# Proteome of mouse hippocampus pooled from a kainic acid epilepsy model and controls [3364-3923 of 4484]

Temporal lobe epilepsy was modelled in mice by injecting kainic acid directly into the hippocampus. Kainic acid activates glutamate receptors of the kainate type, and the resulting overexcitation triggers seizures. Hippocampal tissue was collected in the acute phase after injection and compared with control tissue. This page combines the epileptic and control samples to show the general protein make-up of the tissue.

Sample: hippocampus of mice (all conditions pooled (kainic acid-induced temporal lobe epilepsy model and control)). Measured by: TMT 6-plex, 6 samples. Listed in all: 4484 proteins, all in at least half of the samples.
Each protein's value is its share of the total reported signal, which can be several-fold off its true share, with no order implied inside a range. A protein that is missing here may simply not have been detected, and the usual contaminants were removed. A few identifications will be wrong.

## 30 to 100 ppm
Aars2 (Alanine--tRNA ligase, mitochondrial); Abcf1 (ATP-binding cassette sub-family F member 1); Anp32e (Acidic leucine-rich nuclear phosphoprotein 32 family member E); Arhgef33 (Rho guanine nucleotide exchange factor 33); Asphd2 (Aspartate beta-hydroxylase domain-containing protein 2); Atxn2 (Ataxin-2); Bsdc1 (BSD domain-containing protein 1); Cav1 (Caveolin-1); Ccdc91 (Coiled-coil domain-containing protein 91); Ccz1 (Vacuolar fusion protein CCZ1 homolog); Chmp1a (Charged multivesicular body protein 1a); Clcn4 (H(+)/Cl(-) exchange transporter 4); Clec16a (Protein CLEC16A); Cntnap5a (Contactin-associated protein like 5-1); Col4a2 (Collagen alpha-2(IV) chain); Dhx30 (ATP-dependent RNA helicase DHX30).
Dnajb6 (DnaJ homolog subfamily B member 6); Dyrk1a/Dyrk1b (Dual specificity tyrosine-phosphorylation-regulated kinase 1A); Eef1e1 (Eukaryotic translation elongation factor 1 epsilon-1); Egfr (Epidermal growth factor receptor); Eif1/Eif1b (Eukaryotic translation initiation factor 1); Emc3 (ER membrane protein complex subunit 3); Eps8 (Epidermal growth factor receptor kinase substrate 8); Fam169a (Soluble lamin-associated protein of 75 kDa); Fcho2 (F-BAR domain only protein 2); Fxn (Frataxin, mitochondrial); Glb1 (Beta-galactosidase); Hapln3 (Hyaluronan and proteoglycan link protein 3); Hmbs (Porphobilinogen deaminase); Ifit1 (Antiviral innate immune response effector IFIT1); Isg15 (Ubiquitin-like protein ISG15); Jcad (Junctional cadherin 5-associated protein).
Kirrel3 (Kin of IRRE-like protein 3); Lbr (Delta(14)-sterol reductase LBR); Limk2 (LIM domain kinase 2); Lsm6 (U6 snRNA-associated Sm-like protein LSm6); Man2a2 (Alpha-mannosidase 2x); Mief1 (Mitochondrial dynamics protein MID51); Mipep (Mitochondrial intermediate peptidase); Mrpl21 (Large ribosomal subunit protein bL21m); Mrtfb (Myocardin-related transcription factor B); Myo1c (Unconventional myosin-Ic); Ncbp1 (Nuclear cap-binding protein subunit 1); Nhsl2 (NHS-like protein 2); Nt5e (5'-nucleotidase); Nudt5 (ADP-sugar pyrophosphatase); Odr4 (Protein odr-4 homolog); Orm1 (Alpha-1-acid glycoprotein 1).
Oxsm (3-oxoacyl-[acyl-carrier-protein] synthase, mitochondrial); Pcyt1a (Choline-phosphate cytidylyltransferase A); Pfkfb2 (6-phosphofructo-2-kinase/fructose-2,6-bisphosphatase 2); Phyh (Phytanoyl-CoA dioxygenase, peroxisomal); Pi4k2a (Phosphatidylinositol 4-kinase type 2-alpha); Plin4 (Perilipin-4); Prpf6 (Pre-mRNA-processing factor 6); Ptcd3 (Small ribosomal subunit protein mS39); Ranbp9 (Ran-binding protein 9); Rbbp5 (Retinoblastoma-binding protein 5); Rbmx (RNA-binding motif protein, X chromosome); Ric8a (Chaperone Ric-8A); Rpl36a (Large ribosomal subunit protein eL42); Rprd1a (Regulation of nuclear pre-mRNA domain-containing protein 1A); S100a10 (Protein S100-A10); Scly (Selenocysteine lyase).
Sdf2l1 (Stromal cell-derived factor 2-like protein 1); Slc12a6 (Solute carrier family 12 member 6); Slc13a5 (Na(+)/citrate cotransporter); Smap2 (Stromal membrane-associated protein 2); Spire1 (Protein spire homolog 1); Spryd4 (SPRY domain-containing protein 4); Ssbp1 (Single-stranded DNA-binding protein, mitochondrial); Stat5b/Stat5a (Signal transducer and activator of transcription 5B); Stau1 (Double-stranded RNA-binding protein Staufen homolog 1); Sugct (Succinyl-CoA:glutarate CoA-transferase); Timp2 (Metalloproteinase inhibitor 2); Tmcc2 (Transmembrane and coiled-coil domains protein 2); Tmem245 (Transmembrane protein 245); Tnfrsf21 (Tumor necrosis factor receptor superfamily member 21); Tpbg (Trophoblast glycoprotein); Tspan31 (Tetraspanin-31).
Ttc5 (Tetratricopeptide repeat protein 5); Tubgcp2 (Gamma-tubulin complex component 2); Ube2e2/Ube2e1/Ube2e3 (Ubiquitin-conjugating enzyme E2 E2); Vcam1 (Vascular cell adhesion protein 1); Vps25 (Vacuolar protein-sorting-associated protein 25); Wdr18 (WD repeat-containing protein 18); Ythdc2 (3'-5' RNA helicase YTHDC2); Ythdf3 (YTH domain-containing family protein 3).

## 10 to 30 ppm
A1bg (Alpha-1B-glycoprotein); Aacs (Acetoacetyl-CoA synthetase); Aass (Alpha-aminoadipic semialdehyde synthase, mitochondrial); Abca5 (Cholesterol transporter ABCA5); Abhd17b (Alpha/beta hydrolase domain-containing protein 17B); Abhd6 (Monoacylglycerol lipase ABHD6); Ablim3 (Actin-binding LIM protein 3); Abracl (Costars family protein ABRACL); Ace (Angiotensin-converting enzyme); Acox3 (Peroxisomal acyl-coenzyme A oxidase 3).
Actl6a (Actin-like protein 6A); Adar (Double-stranded RNA-specific adenosine deaminase); Adcyap1r1 (Pituitary adenylate cyclase-activating polypeptide type I receptor); Adgrb1 (Adhesion G protein-coupled receptor B1); Adgrb2 (Adhesion G protein-coupled receptor B2); Adgrb3 (Adhesion G protein-coupled receptor B3); Adgrl2 (Adhesion G protein-coupled receptor L2); Agfg1 (Arf-GAP domain and FG repeat-containing protein 1); Agpat5 (1-acyl-sn-glycerol-3-phosphate acyltransferase epsilon); Agps (Alkyldihydroxyacetonephosphate synthase, peroxisomal).
Aida (Axin interactor, dorsalization-associated protein); Aif1 (Allograft inflammatory factor 1); Akap10 (A-kinase anchor protein 10, mitochondrial); Akap9 (A-kinase anchor protein 9); Akr1b8 (Aldose reductase-related protein 2); Akt2 (RAC-beta serine/threonine-protein kinase); Als2 (Alsin); Anapc1 (Anaphase-promoting complex subunit 1); Anapc5 (Anaphase-promoting complex subunit 5); Anapc7 (Anaphase-promoting complex subunit 7).
Ankrd63 (Ankyrin repeat domain-containing protein 63); Anpep (Aminopeptidase N); Anxa1 (Annexin A1); Anxa4 (Annexin A4); Apc (Adenomatous polyposis coli protein); Apoh (Beta-2-glycoprotein 1); Arhgdib (Rho GDP-dissociation inhibitor 2); Arhgef17 (Rho guanine nucleotide exchange factor 17); Arl15 (ADP-ribosylation factor-like protein 15); Arl6 (ADP-ribosylation factor-like protein 6).
Arpin (Arpin); Arvcf (Splicing regulator ARVCF); Asic1 (Acid-sensing ion channel 1); Asph (Aspartyl/asparaginyl beta-hydroxylase); Astn2 (Astrotactin-2); Atf1/Creb1 (Cyclic AMP-dependent transcription factor ATF-1); Atg12 (Ubiquitin-like protein ATG12); Atp5me (ATP synthase F(0) complex subunit e, mitochondrial); Atp5mg (ATP synthase F(0) complex subunit g, mitochondrial); Bag3 (BAG family molecular chaperone regulator 3).
Bbs7 (BBSome complex member BBS7); Bcat2 (Branched-chain-amino-acid aminotransferase, mitochondrial); Bcl11a/Ikzf5/Znf629/… (BCL11 transcription factor A); Bltp1 (Bridge-like lipid transfer protein family member 1); Borcs5 (BLOC-1-related complex subunit 5); Bri3bp (BRI3-binding protein); Brinp1 (BMP/retinoic acid-inducible neural-specific protein 1); Bzw2 (eIF5-mimic protein 1); C1ql3/C1ql2 (Complement C1q-like protein 3); Cab39l (Calcium-binding protein 39-like).
Cacng8 (Voltage-dependent calcium channel gamma-8 subunit); Carmil1 (F-actin-uncapping protein LRRC16A); Carmil2 (Capping protein, Arp2/3 and myosin-I linker protein 2); Cars2 (Probable cysteine--tRNA ligase, mitochondrial); Cavin1 (Caveolae-associated protein 1); Cbx1 (Chromobox protein homolog 1); Cc2d1b (Coiled-coil and C2 domain-containing protein 1B); Ccdc186 (Coiled-coil domain-containing protein 186); Ccdc25 (Coiled-coil domain-containing protein 25); Ccdc85a (Coiled-coil domain-containing protein 85A).
Cd44 (CD44 antigen); Cda (Cytidine deaminase); Cdc34 (Ubiquitin-conjugating enzyme E2 R1); Cdc5l (Cell division cycle 5-like protein); Cdh10 (Cadherin-10); Cdk14 (Cyclin-dependent kinase 14); Cerk (Ceramide kinase); Chid1 (Chitinase domain-containing protein 1); Chmp1b2/Chmp1b1 (Charged multivesicular body protein 1B2); Chmp6 (Charged multivesicular body protein 6).
Clcc1 (Chloride channel CLIC-like protein 1); Clcn7 (H(+)/Cl(-) exchange transporter 7); Clns1a (Methylosome subunit pICln); Clpx (ATP-dependent clpX-like chaperone, mitochondrial); Cmtr1 (Cap-specific mRNA (nucleoside-2'-O-)-methyltransferase 1); Cnot10 (CCR4-NOT transcription complex subunit 10); Cnot7 (CCR4-NOT transcription complex subunit 7); Coa6 (Cytochrome c oxidase assembly factor 6 homolog); Cog6 (Conserved oligomeric Golgi complex subunit 6); Col18a1 (Collagen alpha-1(XVIII) chain).
Col4a1 (Collagen alpha-1(IV) chain); Col6a1 (Collagen alpha-1(VI) chain); Commd10 (COMM domain-containing protein 10); Commd5 (COMM domain-containing protein 5); Commd9 (COMM domain-containing protein 9); Cox7a2 (Cytochrome c oxidase subunit 7A2, mitochondrial); Cpeb3 (Cytoplasmic polyadenylation element-binding protein 3); Cpt1c (Palmitoyl thioesterase CPT1C); Creld2 (Protein disulfide isomerase Creld2); Ctsl (Procathepsin L).
Ctss (Cathepsin S); Ctsz (Cathepsin Z); Custos (Protein CUSTOS); Dapk1 (Death-associated protein kinase 1); Dars2 (Aspartate--tRNA ligase, mitochondrial); Ddhd1 (Phospholipase DDHD1); Ddrgk1 (DDRGK domain-containing protein 1); Dennd1a (DENN domain-containing protein 1A); Dgkq (Diacylglycerol kinase theta); Dguok (Deoxyguanosine kinase, mitochondrial).
Dhx29 (ATP-dependent RNA helicase DHX29); Dhx36 (ATP-dependent DNA/RNA helicase DHX36); Dkc1 (H/ACA ribonucleoprotein complex subunit DKC1); Dock1 (Dedicator of cytokinesis protein 1); Dock10 (Dedicator of cytokinesis protein 10); Dpp7 (Dipeptidyl peptidase 2); Dtx3 (Probable E3 ubiquitin-protein ligase DTX3); Dusp15 (Dual specificity protein phosphatase 15); Dynlt3 (Dynein light chain Tctex-type 3); Edc3 (Enhancer of mRNA-decapping protein 3).
Edf1 (Endothelial differentiation-related factor 1); Efnb3 (Ephrin-B3); Ehbp1 (EH domain-binding protein 1); Eif1ax (Eukaryotic translation initiation factor 1A, X-chromosomal); Eif2b4 (Translation initiation factor eIF2B subunit delta); Eif2b5 (Translation initiation factor eIF2B subunit epsilon); Eif4e2 (Eukaryotic translation initiation factor 4E type 2); Elapor1 (Endosome/lysosome-associated apoptosis and autophagy regulator 1); Elp3 (Elongator complex protein 3); Elp4 (Elongator complex protein 4).
Emc4 (ER membrane protein complex subunit 4); Ephb3 (Ephrin type-B receptor 3); Erbb4 (Receptor tyrosine-protein kinase erbB-4); Fads1 (Acyl-CoA (8-3)-desaturase); Fam120c (Constitutive coactivator of PPAR-gamma-like protein 2); Fam131b (Protein FAM131B); Fam185a (Protein FAM185A); Fam20b (Glycosaminoglycan xylosylkinase); Fam234b (Protein FAM234B); Fam241b/Rbm33 (Protein FAM241B).
Fam98a (Protein FAM98A); Fbxo7 (F-box only protein 7); Fchsd2 (F-BAR and double SH3 domains protein 2); Ferry3 (FERRY endosomal RAB5 effector complex subunit 3); Fig4 (Polyphosphoinositide phosphatase); Flii (Protein flightless-1 homolog); Fmo1 (Flavin-containing monooxygenase 1); Fn3k (Fructosamine-3-kinase); Fnbp1l (Formin-binding protein 1-like); Fnta (Protein farnesyltransferase/geranylgeranyltransferase type-1 subunit alpha).
Frmd4a (FERM domain-containing protein 4A); Ftl1 (Ferritin light chain 1); Gadd45gip1 (Large ribosomal subunit protein mL64); Galk2 (N-acetylgalactosamine kinase); Gba1 (Lysosomal acid glucosylceramidase); Gdpd5 (Glycerophosphodiester phosphodiesterase domain-containing protein 5); Ggact (Gamma-glutamylaminecyclotransferase); Ggct (Gamma-glutamylcyclotransferase); Gigyf2 (GRB10-interacting GYF protein 2); Glipr2 (Golgi-associated plant pathogenesis-related protein 1).
Glmn (Glomulin); Glrx (Glutaredoxin-1); Glyr1 (Cytokine-like nuclear factor N-PAC); Gng4 (Guanine nucleotide-binding protein G(I)/G(S)/G(O) subunit gamma-4); Gns (N-acetylglucosamine-6-sulfatase); Golga2 (Golgin subfamily A member 2); Golga4 (Golgin subfamily A member 4); Golga5 (Golgin subfamily A member 5); Golph3 (Golgi phosphoprotein 3); Gpat4 (Glycerol-3-phosphate acyltransferase 4).
Gpatch8 (G patch domain-containing protein 8); Grik2 (Glutamate receptor ionotropic, kainate 2); Grik3 (Glutamate receptor ionotropic, kainate 3); Grk6 (G protein-coupled receptor kinase 6); Grm4 (Metabotropic glutamate receptor 4); Grm8 (Metabotropic glutamate receptor 8); Gstt3 (Glutathione S-transferase theta-3); Gys1 (Glycogen [starch] synthase, muscle); Hbb-y (Hemoglobin subunit epsilon-Y2); Hddc2 (5'-deoxynucleotidase HDDC2).
Hdhd5 (Haloacid dehalogenase-like hydrolase domain-containing 5); Hectd3 (E3 ubiquitin-protein ligase HECTD3); Hecw1 (E3 ubiquitin-protein ligase HECW1); Heph (Hephaestin); Herc2 (E3 ubiquitin-protein ligase HERC2); Hlcs (Biotin--protein ligase); Hopx (Homeodomain-only protein); Hrg (Histidine-rich glycoprotein); Ikbkb (Inhibitor of nuclear factor kappa-B kinase subunit beta); Impdh1 (Inosine-5'-monophosphate dehydrogenase 1).
Ipcef1 (Interactor protein for cytohesin exchange factors 1); Irf2bpl (Probable E3 ubiquitin-protein ligase IRF2BPL); Irf3 (Interferon regulatory factor 3); Itch (E3 ubiquitin-protein ligase Itchy); Itga6 (Integrin alpha-6); Itih5 (Inter-alpha-trypsin inhibitor heavy chain H5); Itm2b (Integral membrane protein 2B); Jakmip3 (Janus kinase and microtubule-interacting protein 3); Jmy (Junction-mediating and -regulatory protein); Kcmf1 (E3 ubiquitin-protein ligase KCMF1).
Kcna2 (Potassium voltage-gated channel subfamily A member 2); Kcna6 (Potassium voltage-gated channel subfamily A member 6); Kcnab3 (Voltage-gated potassium channel subunit beta-3); Kif3c (Kinesin-like protein KIF3C); Klc4 (Kinesin light chain 4); Kpna1 (Importin subunit alpha-5); Kpna4 (Importin subunit alpha-3); Krt18 (Keratin, type I cytoskeletal 18); Krt8 (Keratin, type II cytoskeletal 8); Lactb2 (Endoribonuclease LACTB2).
Lama5 (Laminin subunit alpha-5); Lars2 (Probable leucine--tRNA ligase, mitochondrial); Lgmn (Legumain); Limk1 (LIM domain kinase 1); Lims1/Lims2 (LIM and senescent cell antigen-like-containing domain protein 1); Lrfn1 (Leucine-rich repeat and fibronectin type III domain-containing protein 1); Lrrc75a (Leucine-rich repeat-containing protein 75A); Lrrc8c (Volume-regulated anion channel subunit LRRC8C); Lrrtm1 (Leucine-rich repeat transmembrane neuronal protein 1); Lrrtm4 (Leucine-rich repeat transmembrane neuronal protein 4).
Lrsam1 (E3 ubiquitin-protein ligase LRSAM1); Lrtm2 (Leucine-rich repeat and transmembrane domain-containing protein 2); Lsm14b (Protein LSM14 homolog B); Luzp1 (Leucine zipper protein 1); Lyrm4 (LYR motif-containing protein 4); Lyrm7 (Complex III assembly factor LYRM7); Magi3 (Membrane-associated guanylate kinase, WW and PDZ domain-containing protein 3); Map4k3 (Mitogen-activated protein kinase kinase kinase kinase 3); Map4k4 (Mitogen-activated protein kinase kinase kinase kinase 4); Marchf5 (E3 ubiquitin-protein ligase MARCHF5).
Mark4 (MAP/microtubule affinity-regulating kinase 4); Mars2 (Methionine--tRNA ligase, mitochondrial); Mbnl1/Mbnl2 (Muscleblind-like protein 1); Mcam (Cell surface glycoprotein MUC18); Mcf2l (Guanine nucleotide exchange factor DBS); Mcrip1 (Mapk-regulated corepressor-interacting protein 1); Memo1 (Protein MEMO1); Mesd (LRP chaperone MESD); Mettl26 (Methyltransferase-like 26); Mfap1b/Mfap1a (Microfibrillar-associated protein 1B).
Mgst3 (Glutathione S-transferase 3, mitochondrial); Mia2 (Melanoma inhibitory activity protein 2); Mien1 (Migration and invasion enhancer 1); Mindy1 (Ubiquitin carboxyl-terminal hydrolase MINDY-1); Morf4l1 (Mortality factor 4-like protein 1); Mpc2 (Mitochondrial pyruvate carrier 2); Mrpl15 (Large ribosomal subunit protein uL15m); Mrpl20 (Large ribosomal subunit protein bL20m); Mrpl30 (Large ribosomal subunit protein uL30m); Mrpl37 (Large ribosomal subunit protein mL37).
Mrpl45 (Large ribosomal subunit protein mL45); Mrpl46 (Large ribosomal subunit protein mL46); Mrpl57 (Large ribosomal subunit protein mL63); Mrpl58 (Large ribosomal subunit protein mL62); Mrps10 (Small ribosomal subunit protein uS10m); Mrps15 (Small ribosomal subunit protein uS15m); Mrps17 (Small ribosomal subunit protein uS17m); Mrps23 (Small ribosomal subunit protein mS23); Mrps31 (Small ribosomal subunit protein mS31); Msi1 (RNA-binding protein Musashi homolog 1).
Msmo1 (Methylsterol monooxygenase 1); Mtap (S-methyl-5'-thioadenosine phosphorylase); Mtfr1l (Mitochondrial fission regulator 1-like); Mtpap (Poly(A) RNA polymerase, mitochondrial); Mtus2 (Microtubule-associated tumor suppressor candidate 2 homolog); Mvd (Diphosphomevalonate decarboxylase); Myh8 (Myosin-8); N4bp1 (NEDD4-binding protein 1); Nacc1 (Nucleus accumbens-associated protein 1); Nav1 (Neuron navigator 1).
Nemf (Ribosome quality control complex subunit NEMF); Neto1 (Neuropilin and tolloid-like protein 1); Nlgn4l (Neuroligin 4-like); Nlrx1 (NLR family member X1); Nop56 (Nucleolar protein 56); Npdc1 (Neural proliferation differentiation and control protein 1); Npy (Pro-neuropeptide Y); Nqo1 (NAD(P)H dehydrogenase [quinone] 1); Nqo2 (Ribosyldihydronicotinamide dehydrogenase [quinone]); Nrbp1 (Nuclear receptor-binding protein).
Nrip2 (Nuclear receptor-interacting protein 2); Nt5c1a (Cytosolic 5'-nucleotidase 1A); Nt5c2 (Cytosolic purine 5'-nucleotidase); Nub1 (NEDD8 ultimate buster 1); Nucb2 (Nucleobindin-2); Nup37 (Nucleoporin Nup37); Ogfrl1 (Opioid growth factor receptor-like protein 1); Olfm3 (Noelin-3); Opalin (Opalin); Ostf1 (Osteoclast-stimulating factor 1).
Otulin (Ubiquitin thioesterase otulin); Paf1 (RNA polymerase II-associated factor 1 homolog); Pals1 (Protein PALS1); Parn (Poly(A)-specific ribonuclease PARN); Pcbp4 (Poly(rC)-binding protein 4); Pcyox1l (Prenylcysteine oxidase 1-like); Pdcl (Phosducin-like protein); Pds5b (Sister chromatid cohesion protein PDS5 homolog B); Pelo (Protein pelota homolog); Penk (Proenkephalin-A).
Pex11b (Peroxisomal membrane protein 11B); Pex5 (Peroxisomal targeting signal 1 receptor); Pigo (GPI ethanolamine phosphate transferase 3, catalytic subunit); Pik3ca (Phosphatidylinositol 4,5-bisphosphate 3-kinase catalytic subunit alpha isoform); Pir (Pirin); Pitpnm3 (Membrane-associated phosphatidylinositol transfer protein 3); Pkn1 (Serine/threonine-protein kinase N1); Pla2g15 (Lysosomal phospholipase A and acyltransferase); Pla2g7 (Platelet-activating factor acetylhydrolase); Plaat3 (Phospholipase A and acyltransferase 3).
Plcxd3 (PI-PLC X domain-containing protein 3); Pld1 (Phospholipase D1); Plekha7 (Pleckstrin homology domain-containing family A member 7); Plekhd1 (Pleckstrin homology domain-containing family D member 1); Plin3 (Perilipin-3); Plppr2 (Phospholipid phosphatase-related protein type 2); Plrg1 (Pleiotropic regulator 1); Plxna2 (Plexin-A2); Pnpla8 (Calcium-independent phospholipase A2-gamma); Poglut1 (Protein O-glucosyltransferase 1).
Polr2b (DNA-directed RNA polymerase II subunit RPB2); Polr2e (DNA-directed RNA polymerases I, II, and III subunit RPABC1); Pomgnt2 (Protein O-linked-mannose beta-1,4-N-acetylglucosaminyltransferase 2); Ppip5k2 (Inositol hexakisphosphate and diphosphoinositol-pentakisphosphate kinase 2); Ppm1l (Protein phosphatase 1L); Ppp1r12c (Protein phosphatase 1 regulatory subunit 12C); Ppp1r1b (Protein phosphatase 1 regulatory subunit 1B); Ppp4r4 (Serine/threonine-protein phosphatase 4 regulatory subunit 4); Ppp6r1 (Serine/threonine-protein phosphatase 6 regulatory subunit 1); Prex2 (Phosphatidylinositol 3,4,5-trisphosphate-dependent Rac exchanger 2 protein).
Prkdc (DNA-dependent protein kinase catalytic subunit); Prpf3 (U4/U6 small nuclear ribonucleoprotein Prp3); Psmb8 (Proteasome subunit beta type-8); Psmd10 (26S proteasome non-ATPase regulatory subunit 10); Ptk7 (Inactive tyrosine-protein kinase 7); Ptpn1 (Tyrosine-protein phosphatase non-receptor type 1); Rab2b (Ras-related protein Rab-2B); Rab4a (Ras-related protein Rab-4A); Rab9a (Ras-related protein Rab-9A); Rabgap1l (Rab GTPase-activating protein 1-like).
Rapgefl1 (Rap guanine nucleotide exchange factor-like 1); Rb1cc1 (RB1-inducible coiled-coil protein 1); Rbbp7 (Histone-binding protein RBBP7); Rbfox3 (RNA binding protein fox-1 homolog 3); Rbm4b/Rbm4 (RNA-binding protein 4B); Rbsn (Rabenosyn-5); Rer1 (Protein RER1); Retreg2 (Reticulophagy regulator 2); Rgs7bp (Regulator of G-protein signaling 7-binding protein); Rims3 (Regulating synaptic membrane exocytosis protein 3).
Rngtt (mRNA-capping enzyme); Rpl14 (Large ribosomal subunit protein eL14); Rpl28 (Large ribosomal subunit protein eL28); Rpl38 (Large ribosomal subunit protein eL38); Rps6ka5 (Ribosomal protein S6 kinase alpha-5); Rtkn (Rhotekin); S100a16 (Protein S100-A16); Scamp4 (Secretory carrier-associated membrane protein 4); Sdcbp (Syntenin-1); Sdhaf2 (Succinate dehydrogenase assembly factor 2, mitochondrial).
Sdsl (Serine dehydratase-like); Sec11a (Signal peptidase complex catalytic subunit SEC11A); Selenom (Selenoprotein M); Selenoo (Protein adenylyltransferase SelO, mitochondrial); Sephs1 (Selenide, water dikinase 1); Serpina3n (Serine protease inhibitor A3N); Serpini1 (Neuroserpin); Sestd1 (SEC14 domain and spectrin repeat-containing protein 1); Sez6l (Seizure 6-like protein); Sf3b6 (Splicing factor 3B subunit 6).
Sgpl1 (Sphingosine-1-phosphate lyase 1); Sgsm1 (Small G protein signaling modulator 1); Sh2b1 (SH2B adapter protein 1); Sh3bp1 (SH3 domain-binding protein 1); Sh3bp5l (SH3 domain-binding protein 5-like); Slc14a1 (Urea transporter 1); Slc22a17 (Solute carrier family 22 member 17); Slc23a2 (Solute carrier family 23 member 2); Slc25a19 (Mitochondrial thiamine pyrophosphate carrier); Slc25a20 (Mitochondrial carnitine/acylcarnitine carrier protein).
Slc25a24 (Mitochondrial adenyl nucleotide antiporter SLC25A24); Slc30a1 (Proton-coupled zinc antiporter SLC30A1); Slc44a2 (Choline transporter-like protein 2); Slc4a3 (Anion exchange protein 3); Slirp (SRA stem-loop-interacting RNA-binding protein, mitochondrial); Smarca2 (SWI/SNF-related matrix-associated actin-dependent regulator of chromatin subfamily A member 2); Snf8 (Vacuolar-sorting protein SNF8); Snrpa1 (U2 small nuclear ribonucleoprotein A'); Snrpd1 (Small nuclear ribonucleoprotein Sm D1); Sntb2 (Beta-2-syntrophin).
Snx16 (Sorting nexin-16); Sorcs3 (VPS10 domain-containing receptor SorCS3); Sos1 (Son of sevenless homolog 1); Spag1 (Sperm-associated antigen 1); Sparc (SPARC); Spock1 (Testican-1); Spta1 (Spectrin alpha chain, erythrocytic 1); Sqor (Sulfide:quinone oxidoreductase, mitochondrial); Srp54 (Signal recognition particle subunit SRP54); Srpra (Signal recognition particle receptor subunit alpha).
St8sia3 (Alpha-N-acetylneuraminate alpha-2,8-sialyltransferase ST8SIA3); Stim2 (Stromal interaction molecule 2); Stmn3 (Stathmin-3); Sugp2 (SURP and G-patch domain-containing protein 2); Sumo3 (Small ubiquitin-related modifier 3); Supt5h (Transcription elongation factor SPT5); Susd2 (Sushi domain-containing protein 2); Syt17 (Synaptotagmin-17); Tacc2 (Transforming acidic coiled-coil-containing protein 2); Tanc1 (Protein TANC1).
Tax1bp1 (Tax1-binding protein 1 homolog); Tbc1d13 (TBC1 domain family member 13); Tbc1d4 (TBC1 domain family member 4); Tbc1d5 (TBC1 domain family member 5); Tbcc (Tubulin-specific chaperone C); Tbcel (Tubulin-specific chaperone cofactor E-like protein); Thoc3 (THO complex subunit 3); Tia1 (Cytotoxic granule associated RNA binding protein TIA1); Timm10b (Mitochondrial import inner membrane translocase subunit Tim10 B); Timm23 (Mitochondrial import inner membrane translocase subunit Tim23).
Tm9sf4 (Transmembrane 9 superfamily member 4); Tmem63b (Mechanosensitive cation channel TMEM63B); Tmem94 (Transmembrane protein 94); Tnks1bp1 (182 kDa tankyrase-1-binding protein); Tnnc2 (Troponin C, skeletal muscle); Tor1aip1 (Torsin-1A-interacting protein 1); Tp53rkb (EKC/KEOPS complex subunit Tp53rkb); Tpd52l1 (Tumor protein D53); Tprg1l (Tumor protein p63-regulated gene 1-like protein); Tra2a (Transformer-2 protein homolog alpha).
Trappc13 (Trafficking protein particle complex subunit 13); Trappc14 (Trafficking protein particle complex subunit 14); Trappc2 (Trafficking protein particle complex subunit 2); Trappc3 (Trafficking protein particle complex subunit 3); Trmt10c (tRNA methyltransferase 10 homolog C); Tspan15 (Tetraspanin-15); Ttl (Tubulin--tyrosine ligase); Ttyh2 (Protein tweety homolog 2); Tubg2 (Tubulin gamma-2 chain); Tusc2 (Tumor suppressor candidate 2).
Txlna (Alpha-taxilin); Txn2 (Thioredoxin, mitochondrial); Txndc9 (Thioredoxin domain-containing protein 9); Ube4a (Ubiquitin conjugation factor E4 A); Ubl7 (Ubiquitin-like protein 7); Ubp1 (Upstream-binding protein 1); Ubxn7 (UBX domain-containing protein 7); Uckl1 (Uridine-cytidine kinase-like 1); Ufm1 (Ubiquitin-fold modifier 1); Unc13c (Protein unc-13 homolog C).
Usp19 (Ubiquitin carboxyl-terminal hydrolase 19); Usp8 (Ubiquitin carboxyl-terminal hydrolase 8); Vamp4 (Vesicle-associated membrane protein 4); Vars2 (Valine--tRNA ligase, mitochondrial); Vps37c (Vacuolar protein sorting-associated protein 37C); Vps8 (Vacuolar protein sorting-associated protein 8 homolog); Wasf2 (Actin-binding protein WASF2); Wbp11 (WW domain-binding protein 11); Wdr26 (WD repeat-containing protein 26); Wdr46 (WD repeat-containing protein 46).
Wdr5 (WD repeat-containing protein 5); Wdr91 (WD repeat-containing protein 91); Wwox (WW domain-containing oxidoreductase); Xpo5 (Exportin-5); Xpot (Exportin-T); Yjefn3 (YjeF N-terminal domain-containing protein 3); Ylpm1 (YLP motif-containing protein 1); Zc3h18 (Zinc finger CCCH domain-containing protein 18); Zfpl1 (Zinc finger protein-like 1); Zpr1 (Zinc finger protein ZPR1).
Zwint (Outer kinetochore KNL1 complex subunit ZWINT); Zyx (Zyxin).